**Cavβ2b-APEX2 proximity biotinylation in adult rat cardiomyocytes, with versus without H2O2**

Adult ventricular cardiomyocytes isolated from Wistar rats (Rattus norvegicus) were made to express the calcium channel β2b subunit, a cytosolic subunit of the cardiac L-type calcium channel, fused to a V5 tag and the engineered peroxidase APEX2. All cells were loaded with biotin-phenol. Adding H2O2 for one minute activates APEX2, which then covalently biotinylates proteins within roughly 20 nm of the fusion protein, while cells left without H2O2 serve as the background control. Biotinylated proteins were captured on streptavidin beads and quantified label-free.

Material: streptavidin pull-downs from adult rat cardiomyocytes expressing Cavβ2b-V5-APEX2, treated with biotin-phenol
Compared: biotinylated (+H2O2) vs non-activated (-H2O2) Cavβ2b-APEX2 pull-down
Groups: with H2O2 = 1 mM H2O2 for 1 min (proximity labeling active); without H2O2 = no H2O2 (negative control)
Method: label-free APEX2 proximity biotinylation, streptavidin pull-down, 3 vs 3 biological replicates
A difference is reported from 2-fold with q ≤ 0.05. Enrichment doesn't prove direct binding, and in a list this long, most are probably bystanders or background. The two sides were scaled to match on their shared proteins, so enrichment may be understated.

Of 321 proteins tested, 116 were enriched.

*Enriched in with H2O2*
Tpi1 (Triosephosphate isomerase) [P48500]: 34×, 3/3 agree, q=0.0004; Mybpc3 (Myosin-binding protein C, cardiac-type) [P56741]: 27×, 3/3 agree, q=0.0004; Mb (Myoglobin) [Q9QZ76]: 25×, 3/3 agree, q=0.002; Pygm (Glycogen phosphorylase, muscle form) [P09812]: 23×, 3/3 agree, q=0.0002; Myom2 (Myomesin 2) [G3V7K1]: 17×, 3/3 agree, q=0.0004; Aldoa (Fructose-bisphosphate aldolase A) [P05065]: 15×, 3/3 agree, q=0.0004; Pygb (Glycogen phosphorylase, brain form) [P53534]: 15×, 3/3 agree, q=0.0004; Myl2 (Myosin regulatory light chain 2, ventricular/cardiac muscle isoform) [P08733]: 13×, 3/3 agree, q=0.0004; Ryr2 (Ryanodine receptor 2) [B0LPN4]: 13×, 3/3 agree, q=0.0007; Ldhb (L-lactate dehydrogenase B chain) [P42123]: 13×, 3/3 agree, q=0.001.
Pkm (Pyruvate kinase PKM) [P11980]: 10×, 3/3 agree, q=0.0004; Tnnc1 (Troponin C, slow skeletal and cardiac muscles) [Q4PP99]: 8.3×, 3/3 agree, q=0.003; Acsl1 (Long-chain-fatty-acid--CoA ligase 1) [P18163]: 7.2×, 3/3 agree, q=0.002; Atp1a1 (Sodium/potassium-transporting ATPase subunit alpha-1) [P06685]: 6.5×, 3/3 agree, q=0.007; Hspa8 (Heat shock cognate 71 kDa protein) [P63018]: 6.5×, 3/3 agree, q=0.001; Hsp90ab1 (Heat shock protein HSP 90-beta) [P34058]: 6.5×, 3/3 agree, q=0.004; Atp1b1 (Sodium/potassium-transporting ATPase subunit beta-1) [P07340]: 5.8×, 3/3 agree, q=0.008; Gapdh (Glyceraldehyde-3-phosphate dehydrogenase) [P04797]: 5.1×, 3/3 agree, q=0.01; Hspb6 (Heat shock protein beta-6) [P97541]: 4.9×, 3/3 agree, q=0.01; Tnnt2 (Troponin T, cardiac muscle) [P50753]: 4.8×, 3/3 agree, q=0.007.
Tnni3 (Troponin I, cardiac muscle) [P23693]: 4.2×, 3/3 agree, q=0.01; Vdac2 (Non-selective voltage-gated ion channel VDAC2) [P81155]: 3.4×, 3/3 agree, q=0.01; Myl3 (Myosin light chain 3) [P16409]: 3.3×, 3/3 agree, q=0.01; Tpm1 (Tropomyosin alpha-1 chain) [P04692]: 3.3×, 3/3 agree, q=0.02; Mtx2 (Metaxin 2) [Q5U1Z9]: 2.3×, 3/3 agree, q=0.03.

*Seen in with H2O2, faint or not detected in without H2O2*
Vcp (Transitional endoplasmic reticulum ATPase) [P46462]: 3/3 replicates; Gys1 (Glycogen [starch] synthase, muscle) [A2RRU1]: 3/3 replicates; Anxa6 (Annexin A6) [P48037]: 3/3 replicates; Cltc (Clathrin heavy chain 1) [P11442]: 3/3 replicates; Dysf (Dysferlin) [A0A0G2K7B6]: 3/3 replicates; Ckmt2 (Creatine kinase S-type, mitochondrial) [P09605]: 3/3 replicates; Agl (Glycogen debranching enzyme) [D4AEH9]: 3/3 replicates; Dync1h1 (Cytoplasmic dynein 1 heavy chain 1) [P38650]: 3/3 replicates; Myom1 (Myomesin-1) [A0A0G2K5P5]: 3/3 replicates; Anxa11 (Annexin) [Q5XI77]: 3/3 replicates; Naca (Nascent polypeptide associated complex subunit alpha) [M0R9L0]: 3/3 replicates; Myl6 (Myosin light polypeptide 6) [Q64119]: 3/3 replicates; Ndrg2 (Protein NDRG2) [Q8VBU2]: 3/3 replicates; Vcl (Vinculin) [P85972]: 3/3 replicates; Ugp2 (UTP--glucose-1-phosphate uridylyltransferase) [A0A0G2K542]: 3/3 replicates; Plec (Plectin) [P30427]: 3/3 replicates; Dnpep (Aspartyl aminopeptidase) [Q4V8H5]: 3/3 replicates; Ehd4 (EH-domain containing 4) [Q8R3Z7]: 3/3 replicates; Crip2 (Cysteine-rich protein 2) [P36201]: 3/3 replicates.
Bag3 [Q5U2U8]: 3/3 replicates; Dnm1l (Dynamin-1-like protein) [O35303]: 3/3 replicates; Txlnb (Taxilin beta) [A0A0G2K2T1]: 3/3 replicates; Ldb3 (LIM domain binding 3) [A0A096MJ01]: 3/3 replicates; Ahnak (AHNAK nucleoprotein) [A0A0G2JU96]: 3/3 replicates; Eef1g (Elongation factor 1-gamma) [Q68FR6]: 3/3 replicates; Slmap (Sarcolemmal membrane-associated protein) [P0C219]: 3/3 replicates; Sptan1 (Spectrin alpha chain, non-erythrocytic 1) [P16086]: 3/3 replicates; Selenbp1 (Methanethiol oxidase) [Q8VIF7]: 3/3 replicates; Vapb (Vesicle-associated membrane protein-associated protein B) [Q9Z269]: 3/3 replicates; Hk1 (Hexokinase-1) [P05708]: 3/3 replicates; Eef1d (Elongation factor 1-delta) [Q68FR9]: 3/3 replicates; Ppp2r1a (Protein phosphatase 2 scaffold subunit A alpha) [Q5XI34]: 3/3 replicates; Ttn (Titin) [D4A8Y1]: 3/3 replicates; Eprs1 (Bifunctional glutamate/proline--tRNA ligase) [Q6TXE9]: 3/3 replicates; Dctn2 (Dynactin subunit 2) [Q6AYH5]: 3/3 replicates; Pabpc4 (Polyadenylate-binding protein) [G3V9N0]: 3/3 replicates; Eif3e (Eukaryotic translation initiation factor 3 subunit E) [Q641X8]: 3/3 replicates; Hspb8 (Heat shock protein beta-8) [Q9EPX0]: 3/3 replicates.
Psme1 (Proteasome activator complex subunit 1) [Q63797]: 3/3 replicates; C1qbp (Complement component 1 Q subcomponent-binding protein, mitochondrial) [O35796]: 3/3 replicates; Kif5b (Kinesin-1 heavy chain) [Q2PQA9]: 3/3 replicates; Klhl41 (Kelch-like protein 41) [Q9ER30]: 3/3 replicates; Nrap (Nebulin-related anchoring protein) [D3Z802]: 3/3 replicates; Hspb2 (Heat shock protein beta-2) [O35878]: 3/3 replicates; Psmc2 (26S proteasome regulatory subunit 7) [Q63347]: 3/3 replicates; Cct8 (T-complex protein 1 subunit theta) [D4ACB8]: 3/3 replicates; Vars1 (Valine--tRNA ligase) [Q04462]: 3/3 replicates; Uba1 (Ubiquitin-like modifier-activating enzyme 1) [Q5U300]: 3/3 replicates; Psmd2 (26S proteasome non-ATPase regulatory subunit 2) [Q4FZT9]: 3/3 replicates; Eif3b (Eukaryotic translation initiation factor 3 subunit B) [Q4G061]: 3/3 replicates; Mylk3 (Myosin light chain kinase 3) [E9PT87]: 3/3 replicates; Eif3a (Eukaryotic translation initiation factor 3 subunit A) [Q1JU68]: 3/3 replicates; Psmc3 (26S proteasome regulatory subunit 6A) [Q63569]: 3/3 replicates; Dhrs7c (Dehydrogenase/reductase SDR family member 7C) [D3ZGP9]: 3/3 replicates; Prkar1a (cAMP-dependent protein kinase type I-alpha regulatory subunit) [P09456]: 3/3 replicates; Npepps (Aminopeptidase) [F1M9V7]: 3/3 replicates; Eif3f (Eukaryotic translation initiation factor 3 subunit F) [D4AC36]: 3/3 replicates.
Dpysl2 (Dihydropyrimidinase-related protein 2) [P47942]: 3/3 replicates; Dctn1 (Dynactin subunit 1) [P28023]: 3/3 replicates; Nme2/Nme1 (Nucleoside diphosphate kinase B) [P19804]: 3/3 replicates; Hspa1b/Hspa1a (Heat shock 70 kDa protein 1B) [P0DMW1]: 3/3 replicates; Pdcd6ip (Programmed cell death 6-interacting protein) [Q9QZA2]: 3/3 replicates; Vapa (Vesicle-associated membrane protein-associated protein A) [Q9Z270]: 3/3 replicates; Capza2 (F-actin-capping protein subunit alpha-2) [Q3T1K5]: 3/3 replicates; Adsl (Adenylosuccinate lyase) [D3ZW08]: 3/3 replicates; Tgm2 (Protein-glutamine gamma-glutamyltransferase 2) [Q9WVJ6]: 3/3 replicates; Dync1li1 (Cytoplasmic dynein 1 light intermediate chain 1) [Q9QXU8]: 3/3 replicates; Psmc4 (26S proteasome regulatory subunit 6B) [Q63570]: 3/3 replicates; Eea1 (Early endosome antigen 1) [F1LUA1]: 3/3 replicates; Prkag1 (5'-AMP-activated protein kinase subunit gamma-1) [P80385]: 3/3 replicates; Cavin2 (Caveolae-associated protein 2) [Q66H98]: 3/3 replicates; Cct3 (T-complex protein 1 subunit gamma) [Q6P502]: 3/3 replicates; Psmd13 (26S proteasome non-ATPase regulatory subunit 13) [B0BN93]: 3/3 replicates; Hnrnpk (Heterogeneous nuclear ribonucleoprotein K) [P61980]: 3/3 replicates; Pacsin2 (Protein kinase C and casein kinase substrate in neurons 2 protein) [Q9QY17]: 3/3 replicates; Xirp1 (Xin actin-binding repeat containing 1) [D4ABA9]: 3/3 replicates.
Psmc6 (26S proteasome regulatory subunit 10B) [G3V6W6]: 3/3 replicates; Rars1 (Arginine--tRNA ligase, cytoplasmic) [P40329]: 3/3 replicates; Hspa4 (Heat shock 70 kDa protein 4) [O88600]: 3/3 replicates; Psmc5 (26S proteasome regulatory subunit 8) [P62198]: 3/3 replicates; Eif3c (Eukaryotic translation initiation factor 3 subunit C) [B5DFC8]: 3/3 replicates; Dars1 (Aspartate--tRNA ligase, cytoplasmic) [P15178]: 3/3 replicates; Vps35 (Vacuolar protein sorting-associated protein 35) [G3V8A5]: 3/3 replicates; Psmd11 (26S proteasome non-ATPase regulatory subunit 11) [F1LMZ8]: 3/3 replicates; Hsp90aa1 (Heat shock protein HSP 90-alpha) [P82995]: 3/3 replicates; Map4 (Microtubule-associated protein 4) [Q5M7W5]: 3/3 replicates; Acp1 (Low molecular weight phosphotyrosine protein phosphatase) [P41498]: 3/3 replicates; Psmc1 (26S proteasome regulatory subunit 4) [P62193]: 3/3 replicates; Cat (Catalase) [P04762]: 3/3 replicates; Cacnb2 (Voltage-dependent L-type calcium channel subunit beta-2) [Q8VGC3]: 3/3 replicates; Stat1 (Signal transducer and activator of transcription) [F1M9D6]: 3/3 replicates.

Ryanodine receptor 2, the sarcoplasmic reticulum calcium release channel that sits opposite L-type channels at the dyads, is enriched about 13-fold, alongside cardiac sarcomere and Z-disc-linked proteins such as myosin-binding protein C, myomesins, troponins and myosin light chains. Highly abundant cytosolic proteins such as glycolytic enzymes (triosephosphate isomerase, aldolase A, pyruvate kinase, GAPDH), myoglobin and glycogen phosphorylase are also among the most enriched. These abundant proteins may reflect labelling of a crowded cytoplasm around an overexpressed bait rather than specific neighbours, because there is no control with APEX2 alone.